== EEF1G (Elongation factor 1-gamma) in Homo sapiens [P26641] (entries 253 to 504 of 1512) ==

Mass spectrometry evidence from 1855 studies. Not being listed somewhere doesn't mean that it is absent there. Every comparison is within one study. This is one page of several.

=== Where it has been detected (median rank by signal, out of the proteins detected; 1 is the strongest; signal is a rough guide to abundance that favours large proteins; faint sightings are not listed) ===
• MO3.13 cells [rank 62 of 1800 (4 studies, 51 to 260)]
• BT-20 cells [rank 110 of 6000 (2 studies, 63 to 160)]
• cardiac fibroblasts [rank 82 of 3200 (2 studies, 80 to 84)]
• cancer cell lines [rank 120 of 6900 (2 studies, 65 to 180)]
• iPSC-derived myoblasts [rank 110 of 5700 (1 study)]
• Hep3B2.1-7 cells [rank 120 of 6600 (1 study)]
• LM2 cells [rank 120 of 7400 (1 study)]
• ECRF24 cells [rank 84 of 3300 (1 study)]
• cardiac endothelial cells [rank 130 of 8400 (1 study)]
• HaCaT cells [rank 70 of 2300 (10 studies, middle half 66 to 120)]
• vertebra [rank 110 of 5700 (1 study)]
• OCI-AML2 cells [rank 110 of 5200 (2 studies, 100 to 110)]
• dental pulp stem cells [rank 97 of 4400 (1 study)]
• MCF7 cells [rank 94 of 4100 (38 studies, middle half 59 to 120)]
• stem cell-derived cardiomyocyte aggregates [rank 93 of 4000 (1 study)]
• HepAD38 cells [rank 98 of 4400 (1 study)]
• KBM-7 cells [rank 130 of 7500 (1 study)]
• 2102Ep cells [rank 84 of 3200 (1 study)]
• fibroblasts [rank 110 of 5700 (6 studies, 62 to 210)]
• A2780 cells [rank 120 of 6100 (4 studies, 88 to 420)]
• PANC-1 cells [rank 92 of 3800 (10 studies, middle half 56 to 110)]
• ovarian clear cell carcinoma cells [rank 120 of 6100 (1 study)]
• SIG-M5 cells [rank 120 of 5800 (1 study)]
• RERF-LC-KJ cells [rank 86 of 3300 (1 study)]
• OSU-CLL cells [rank 44 of 840 (1 study)]
• iPSC-derived cortical neurons [rank 110 of 5500 (2 studies, 82 to 140)]
• Merkel cell carcinoma xenograft tumor (Homo sapiens with Mus musculus) [rank 160 of 11000 (1 study)]
• pancreatic islets [rank 100 of 4700 (3 studies, 78 to 140)]
• BJ fibroblasts [rank 76 of 2500 (1 study)]
• HEK293T cells (Homo sapiens with Human immunodeficiency virus 1) [rank 43 of 800 (1 study)]
• NB1 cells [rank 140 of 8300 (2 studies, 48 to 230)]
• SKOV3-IP1 cells [rank 120 of 6300 (1 study)]
• A549 cells [rank 120 of 6200 (33 studies, middle half 88 to 190)]
• kidney tubular epithelial cells [rank 150 of 9200 (1 study)]
• endothelial colony forming cells [rank 140 of 8300 (1 study)]
• Hs 766T cells [rank 76 of 2400 (2 studies, 60 to 92)]
• C-28/I2 cells [rank 96 of 3800 (1 study)]
• bronchial epithelial cells (Homo sapiens with Severe acute respiratory syndrome coronavirus 2) [rank 110 of 5400 (1 study)]
• pelvis [rank 120 of 5400 (1 study)]
• colorectal cancer organoids [rank 110 of 4600 (4 studies, 63 to 190)]
• RPMI-8226 cells [rank 110 of 4900 (3 studies, 38 to 120)]
• THP-1 cells [rank 100 of 4400 (20 studies, middle half 93 to 130)]
• UPMD2 cells [rank 88 of 3200 (1 study)]
• SUIT-2 cells [rank 75 of 2300 (2 studies, 61 to 89)]
• prostate cancer organoids [rank 130 of 7100 (1 study)]
• intrahepatic cholangiocarcinoma cell lines [rank 81 of 2700 (1 study)]
• MOLM-13 cells [rank 110 of 4800 (4 studies, 74 to 170)]
• organotypic epidermis [rank 130 of 6700 (1 study)]
• limbal epithelial stem cells [rank 100 of 4100 (1 study)]
• bone marrow mesenchymal progenitor cells [rank 93 of 3500 (1 study)]
• SK-MEL-2 cells [rank 140 of 8000 (1 study)]
• aortic endothelial cells [rank 130 of 6100 (2 studies, 110 to 140)]
• H226 cells [rank 90 of 3100 (1 study)]
• MM.1S cells [rank 120 of 5600 (8 studies, middle half 96 to 150)]
• HepG2 cells [rank 120 of 5700 (22 studies, middle half 95 to 160)]
• HMy2.C1R cells [rank 140 of 7700 (1 study)]
• HFF-1 cells (Homo sapiens with Monkeypox virus) [rank 89 of 3000 (1 study)]
• bladder cancer cell lines [rank 110 of 4900 (1 study)]
• HFF-1 cells [rank 110 of 4700 (4 studies, 100 to 130)]
• CHLA-266 cells [rank 85 of 2700 (1 study)]
• Ishikawa cells [rank 120 of 5400 (2 studies, 97 to 140)]
• SK-OV-3 cells [rank 100 of 3900 (5 studies, 68 to 1100)]
• HBEC3-KT cells [rank 110 of 4600 (1 study)]
• MKN cells [rank 77 of 2200 (1 study)]
• D283 Med cells [rank 160 of 9600 (1 study)]
• MV4-11 cells [rank 130 of 6300 (6 studies, 76 to 160)]
• ERα-CALUX cells [rank 110 of 4700 (1 study)]
• Jurkat cells [rank 120 of 5000 (20 studies, middle half 90 to 200)]
• myoblasts [rank 86 of 2700 (2 studies, 66 to 100)]
• RT-112 cells [rank 84 of 2600 (2 studies, 48 to 120)]
• SK-HEP-1 cells [rank 100 of 3600 (1 study)]
• NCI-H838 cells [rank 93 of 3100 (1 study)]
• 92-1 cells [rank 90 of 2900 (1 study)]
• Tig120 fibroblasts [rank 98 of 3500 (1 study)]
• skull bone marrow [rank 110 of 4300 (1 study)]
• Capan-2 cells [rank 82 of 2400 (3 studies, 81 to 96)]
• EOL-1 cells [rank 130 of 5900 (1 study)]
• MOLT-16 cells [rank 97 of 3400 (1 study)]
• neural progenitor cells [rank 130 of 5700 (5 studies, 65 to 280)]
• liver endothelial cells [rank 150 of 8400 (1 study)]
• HL-60 cells [rank 110 of 4600 (6 studies, 41 to 180)]
• induced neurons [rank 130 of 5900 (5 studies, 95 to 190)]
• H292 cells [rank 69 of 1700 (1 study)]
• COR-L24 cells [rank 160 of 8500 (1 study)]
• DLD-1 cells [rank 100 of 3800 (9 studies, middle half 90 to 120)]
• differentiated neural progenitor cells [rank 130 of 5900 (1 study)]
• A549-ACE2 cells (Homo sapiens with Severe acute respiratory syndrome coronavirus 2) [rank 130 of 5700 (3 studies, 46 to 160)]
• MKL-1 cells (Homo sapiens with Merkel cell polyomavirus) [rank 110 of 3900 (1 study)]
• mesenchymal stem cells [rank 120 of 4800 (4 studies, 78 to 480)]
• VCaP cells [rank 140 of 6300 (2 studies, 100 to 170)]
• GSC456 glioblastoma stem cells [rank 140 of 7000 (1 study)]
• iPSC-derived neurons [rank 140 of 6800 (6 studies, 26 to 170)]
• colon goblet cells [rank 140 of 6800 (1 study)]
• naive pluripotent stem cells [rank 110 of 4300 (1 study)]
• Huh7 cells (Homo sapiens with Zika virus) [rank 74 of 1800 (1 study)]
• bone marrow stromal cells [rank 92 of 2800 (2 studies, 82 to 100)]
• adipose-derived stem cells [rank 97 of 3100 (1 study)]
• dermal microvascular endothelial cells [rank 140 of 6700 (2 studies, 130 to 160)]
• umbilical vein endothelial cells [rank 110 of 4100 (6 studies, 82 to 300)]
• HPAC cells [rank 86 of 2400 (3 studies, 73 to 100)]
• OKF6/TERT1 cells [rank 110 of 4100 (1 study)]
• 22Rv1 cells [rank 120 of 5100 (9 studies, middle half 87 to 140)]
• LS174T cells [rank 120 of 4700 (2 studies, 88 to 150)]
• OVCAR-3 cells [rank 150 of 7300 (3 studies, 91 to 190)]
• HEL92.1.7 cells [rank 140 of 5800 (1 study)]
• HFFF2 cells (Homo sapiens with Human betaherpesvirus 5) [rank 150 of 6800 (1 study)]
• A-498 cells [rank 130 of 5300 (2 studies, 100 to 160)]
• THP-1 cells (Homo sapiens with Mycobacterium marinum) [rank 98 of 3100 (1 study)]
• breast cell lines [rank 86 of 2300 (1 study)]
• iPSC-derived neuronal cells [rank 160 of 7600 (1 study)]
• H4 cells [rank 130 of 5100 (1 study)]
• diffuse intrinsic pontine glioma cells [rank 92 of 2600 (1 study)]
• dentate gyrus [rank 130 of 4900 (1 study)]
• low-density neutrophils [rank 100 of 3200 (1 study)]
• HPDE cells [rank 91 of 2500 (1 study)]
• dermal fibroblasts [rank 130 of 5300 (10 studies, middle half 98 to 180)]
• iPSC-derived cardiac cells [rank 150 of 6800 (1 study)]
• myoblasts (Homo sapiens with Zika virus) [rank 100 of 3300 (1 study)]
• T cells [rank 110 of 3700 (7 studies, 50 to 230)]
• HFFF-TERT fibroblasts (Homo sapiens with Human betaherpesvirus 5) [rank 150 of 7000 (2 studies, 130 to 180)]
• Burkitt lymphoma tumor [rank 130 of 4900 (1 study)]
• THP-1 macrophages (Homo sapiens with Vaccinia virus) [rank 160 of 7200 (1 study)]
• skull [rank 120 of 4200 (2 studies, 110 to 130)]
• OMM2.3 cells [rank 100 of 3300 (1 study)]
• iPSC-derived cardiomyocyte differentiation culture [rank 120 of 4400 (1 study)]
• WM989-A6-G3 cells [rank 31 of 280 (1 study)]
• THP-1 macrophages [rank 120 of 4000 (10 studies, middle half 96 to 190)]
• LNCaP-abl cells [rank 80 of 1900 (1 study)]
• colon cancer cells [rank 140 of 6100 (1 study)]
• WaGa cells (Homo sapiens with Merkel cell polyomavirus) [rank 120 of 4200 (1 study)]
• patient-derived tumoroids [rank 150 of 6600 (1 study)]
• HCC38 cells [rank 58 of 960 (1 study)]
• ventricular zone [rank 95 of 2600 (1 study)]
• H1975 cells [rank 100 of 3000 (1 study)]
• SW480 and SW620 cells [rank 110 of 3700 (1 study)]
• HPNE cells [rank 96 of 2600 (2 studies, 66 to 130)]
• prostate tumor xenograft [rank 73 of 1500 (1 study)]
• MRC-5 cells [rank 110 of 3500 (3 studies, 97 to 120)]
• SW1990 cells [rank 160 of 7000 (1 study)]
• cortical plate [rank 96 of 2600 (1 study)]
• GP2d cells [rank 150 of 6200 (1 study)]
• podocytes [rank 98 of 2700 (2 studies, 88 to 110)]
• hTERT-BJ-5ta fibroblasts [rank 92 of 2300 (1 study)]
• pancreas [rank 97 of 2600 (7 studies, 54 to 580)]
• exocrine pancreas parenchyma [rank 95 of 2500 (1 study)]
• endometrial organoids [rank 63 of 1100 (1 study)]
• Patu-T cells [rank 100 of 2800 (1 study)]
• peripheral blood AML blasts [rank 140 of 5500 (1 study)]
• C-33 A cells [rank 72 of 1400 (1 study)]
• BT-549 cells [rank 150 of 5900 (4 studies, 97 to 220)]
• A549-ACE2 cells [rank 150 of 5700 (3 studies, 42 to 170)]
• iPSC-derived dopaminergic neurons [rank 180 of 8800 (1 study)]
• bone marrow mesenchymal stromal cells [rank 140 of 4800 (2 studies, 130 to 140)]
• SUP-T1 cells [rank 100 of 2700 (2 studies, 80 to 120)]
• BEAS-2B cells [rank 99 of 2500 (3 studies, 36 to 190)]
• PEER cells [rank 120 of 3400 (1 study)]
• LN-18 cells [rank 94 of 2300 (1 study)]
• Caki-2 cells [rank 90 of 2100 (2 studies, 88 to 93)]
• BE(2)-C cells [rank 150 of 5400 (2 studies, 130 to 160)]
• MEL202 R625G-DEG cells [rank 180 of 7900 (1 study)]
• K029A cells [rank 160 of 6600 (1 study)]
• coronary artery smooth muscle cells [rank 120 of 3600 (2 studies)]
• KMS-34 cells [rank 140 of 4700 (1 study)]
• BT-474 cells [rank 150 of 5800 (4 studies, 130 to 380)]
• N/TERT keratinocytes [rank 140 of 4700 (1 study)]
• cancer-associated fibroblasts [rank 160 of 6700 (2 studies, 150 to 180)]
• ovarian tumor [rank 170 of 7300 (3 studies, 140 to 180)]
• activated CD4+ T cells [rank 120 of 3400 (1 study)]
• KARPAS-45 cells [rank 120 of 3400 (1 study)]
• SU-DIPGXIII cells [rank 100 of 2600 (1 study)]
• RPTEC/TERT1 cells [rank 120 of 3300 (2 studies, 100 to 140)]
• MDA-MB-435 cells [rank 93 of 2000 (1 study)]
• liver microtissues [rank 75 of 1300 (1 study)]
• keratinocytes [rank 130 of 4100 (6 studies, 67 to 150)]
• liver metastasis [rank 170 of 7000 (1 study)]
• 786-O cells [rank 84 of 1600 (3 studies, 68 to 87)]
• head and neck squamous cell carcinoma tumor [rank 200 of 9200 (1 study)]
• enteroids [rank 170 of 6300 (1 study)]
• bronchial epithelial cells [rank 130 of 3700 (3 studies, 100 to 140)]
• pancreatic duct-like organoids [rank 150 of 5200 (2 studies, 140 to 160)]
• glioblastoma [rank 120 of 3400 (8 studies, middle half 83 to 200)]
• pluripotent stem cells [rank 160 of 5600 (1 study)]
• cholangiocytes [rank 180 of 7500 (1 study)]
• A549-ACE2 cells (Homo sapiens with Severe acute respiratory syndrome-related coronavirus) [rank 160 of 5700 (1 study)]
• lentoid bodies [rank 200 of 8700 (1 study)]
• HFFF-TERT fibroblasts (Homo sapiens with Vaccinia virus) [rank 180 of 6900 (2 studies, 110 to 240)]
• bone marrow stromal stem cells [rank 130 of 3700 (1 study)]
• colon organoids [rank 120 of 3300 (3 studies, 63 to 140)]
• stem cell-derived cerebral organoids [rank 160 of 5600 (1 study)]
• epidermis of skin equivalent [rank 130 of 3700 (1 study)]
• H9 embryonic stem cells [rank 140 of 4600 (1 study)]
• RCC4 cells [rank 170 of 6300 (1 study)]
• CD34+ bone marrow cells [rank 140 of 4100 (1 study)]
• CFPAC-1 cells [rank 100 of 2200 (2 studies, 92 to 110)]
• OMM2.5 cells [rank 120 of 3400 (1 study)]
• SH-SY5Y cells [rank 180 of 7100 (16 studies, middle half 120 to 200)]
• MOLT-4 cells [rank 160 of 5600 (2 studies, 100 to 220)]
• RPE1 cells [rank 120 of 3000 (6 studies, 24 to 230)]
• LGG275 astrocytoma cells [rank 160 of 5300 (1 study)]
• Calu-3 cells [rank 190 of 7400 (2 studies, 150 to 220)]
• 2-cell embryo [rank 170 of 6100 (1 study)]
• peripheral blood leukemia cells [rank 160 of 5600 (3 studies, 140 to 180)]
• KGN cells [rank 140 of 4100 (3 studies, 100 to 180)]
• foreskin fibroblasts [rank 120 of 3000 (3 studies, 80 to 410)]
• skin fibroblasts [rank 140 of 3900 (10 studies, middle half 110 to 200)]
• sperm [rank 110 of 2600 (9 studies, middle half 92 to 130)]
• PL-21 cells [rank 170 of 5700 (1 study)]
• IMR-32 cells [rank 120 of 3200 (1 study)]
• brain organoids (Homo sapiens with Oropouche virus) [rank 160 of 5200 (1 study)]
• NUGC cells [rank 100 of 2200 (1 study)]
• hepatic progenitor cells [rank 130 of 3400 (1 study)]
• Huh7 cells (Homo sapiens with Severe acute respiratory syndrome coronavirus 2) [rank 170 of 5900 (2 studies, 96 to 250)]
• cerebral organoids [rank 160 of 5400 (9 studies, middle half 130 to 180)]
• P12-ICHIKAWA cells [rank 130 of 3300 (1 study)]
• iPS cells [rank 130 of 3400 (5 studies, 95 to 410)]
• SEM cells [rank 200 of 8100 (1 study)]
• PANC-1 and stellate cell co-culture [rank 110 of 2200 (1 study)]
• T-ALL cells [rank 160 of 4800 (2 studies, 73 to 240)]
• astrocytes [rank 140 of 4000 (3 studies, 75 to 200)]
• distal colon [rank 91 of 1600 (1 study)]
• SK-N-SH cells (Homo sapiens with Japanese encephalitis virus) [rank 130 of 3200 (1 study)]
• lymphoblastoid cells [rank 140 of 3600 (2 studies, 120 to 160)]
• intestinal epithelial cell monolayers [rank 170 of 5500 (1 study)]
• AMO-1 cells [rank 150 of 3900 (2 studies, 130 to 160)]
• ALL-SIL cells [rank 130 of 3300 (1 study)]
• SUM159PT cells [rank 170 of 5600 (6 studies, 34 to 240)]
• CD4+ CAR-T cells [rank 170 of 5100 (1 study)]
• meibomian gland carcinoma cells [rank 140 of 3800 (1 study)]
• HSC-6 cells [rank 130 of 3200 (1 study)]
• pancreatic tumor [rank 170 of 5100 (4 studies, 110 to 180)]
• lung microvascular endothelial cells [rank 160 of 4600 (1 study)]
• Huh7 xenograft tumor (Homo sapiens with Mus musculus) [rank 160 of 4400 (1 study)]
• iPSC-derived cardiomyocytes [rank 160 of 4600 (8 studies, middle half 130 to 230)]
• HFFF-TERT fibroblasts [rank 200 of 6900 (2 studies, 100 to 290)]
• ME-1 cells [rank 180 of 5800 (1 study)]
• H1944 cells [rank 120 of 2700 (1 study)]
• pericytes [rank 190 of 6500 (1 study)]
• proximal colon [rank 95 of 1600 (1 study)]
• prostate cancer cells [rank 160 of 4500 (4 studies, 63 to 510)]
• gastric tumor tissue immune cells [rank 98 of 1600 (1 study)]
• WI-38 cells [rank 120 of 2500 (1 study)]
• patient-derived glioblastoma cells [rank 160 of 4100 (1 study)]
• BT12 cells [rank 120 of 2400 (1 study)]
• RH36 cells [rank 160 of 4300 (1 study)]
• monocytes (Homo sapiens with Zika virus) [rank 130 of 2800 (1 study)]
• BPH1 cells [rank 99 of 1600 (1 study)]
• valve interstitial cells [rank 220 of 7600 (1 study)]
• midbrain organoids [rank 170 of 4400 (2 studies, 140 to 190)]
• osteoblasts [rank 210 of 7100 (1 study)]
• metastatic tumor [rank 120 of 2100 (1 study)]
• low-grade serous ovarian carcinoma cell lines [rank 190 of 5500 (1 study)]
• UMRC-2 cells [rank 120 of 2400 (1 study)]